VhaAC45 V-type proton ATPase subunit S1 in Drosophila melanogaster [Q7JR49]

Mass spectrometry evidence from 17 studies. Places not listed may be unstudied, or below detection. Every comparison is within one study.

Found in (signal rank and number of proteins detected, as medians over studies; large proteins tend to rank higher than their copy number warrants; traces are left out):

S2R+ cells; no. 730 of 4200 (1 study)
prepupa; no. 1200 of 6900 (1 study)
larva; no. 1300 of 5100 (2 studies, 1100 to 1400)
midgut; no. 700 of 1400 (3 studies, 670 to 710)
whole body; no. 1200 of 3100 (3 studies, 1200 to 1300)
head; no. 1600 of 5300 (3 studies, 420 to 2400)
male accessory gland; no. 910 of 1500 (1 study)
testis; no. 2500 of 5700 (1 study)

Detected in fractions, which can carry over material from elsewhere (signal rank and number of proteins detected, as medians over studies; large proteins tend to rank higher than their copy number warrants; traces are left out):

S2 cells, lipid droplets; no. 490 of 4100 (1 study)
L2-4 cells, membranes; no. 540 of 3900 (1 study)
Kc167 cells, nucleus; no. 600 of 3600 (1 study)
L2-4 cells, final pellet; no. 600 of 3300 (1 study)
L2-4 cells, soluble nuclear extract; no. 670 of 3800 (1 study)
L2-4 cells, chromatin; no. 700 of 3400 (1 study)
L2-4 cells, cytoplasm; no. 830 of 3300 (1 study)

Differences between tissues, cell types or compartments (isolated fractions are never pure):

Drosophila melanogaster | jump muscle vs flight muscle | 1.9x higher (n=2)